## Rattus norvegicus Fam219a – Family with sequence similarity 219, member A

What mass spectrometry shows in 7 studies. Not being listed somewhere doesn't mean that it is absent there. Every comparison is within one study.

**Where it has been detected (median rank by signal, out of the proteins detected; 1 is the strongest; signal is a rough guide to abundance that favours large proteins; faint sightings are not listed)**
• medial amygdala — rank 3100 of 4500 (1 study)
• neurointermediate lobe of pituitary — rank 3900 of 7400 (2 studies, 3500 to 4400)
• hippocampus — rank 4400 of 8500 (2 studies, 4200 to 4500)

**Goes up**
• angiotumoroids of primary rat breast tumor cells co-cultured with adipose-derived microvascular fragments in low-attachment culture vs spheroids of primary rat breast tumor cells grown in low-attachment culture | angiotumoroid (tumor cells plus microvascular fragments) vs tumor cell spheroid | 2.9-fold (n=4)

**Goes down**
• membrane-enriched fraction of rat L6 myoblast cell line differentiated into myotubes | 7-day myotubes vs undifferentiated myoblasts | 1.8-fold (n=3)